**VNN1 (Pantetheinase), Equus caballus**

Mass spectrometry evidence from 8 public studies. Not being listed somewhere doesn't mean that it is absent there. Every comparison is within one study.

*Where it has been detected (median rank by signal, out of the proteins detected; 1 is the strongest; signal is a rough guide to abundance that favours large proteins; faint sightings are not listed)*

uterine fluid: rank 27 of 360 (1 study)
yolk sac fluid: rank 59 of 660 (1 study)
endometrium: rank 150 of 2000 (1 study)
blood plasma: rank 86 of 130 (1 study)
common digital extensor tendon: rank 1700 of 3800 (1 study)
deep digital flexor tendon: rank 1800 of 3900 (1 study)
left atrium: rank 1600 of 3100 (3 studies, 1100 to 3200)
superficial digital flexor tendon: rank 2000 of 4600 (1 study)
left ventricle: rank 1700 of 2700 (1 study)
right atrium: rank 2300 of 3900 (2 studies, 1500 to 3100)

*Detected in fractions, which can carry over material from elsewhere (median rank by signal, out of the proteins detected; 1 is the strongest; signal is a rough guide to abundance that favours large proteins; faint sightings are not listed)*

blood plasma, depleted of abundant proteins: rank 82 of 930 (1 study)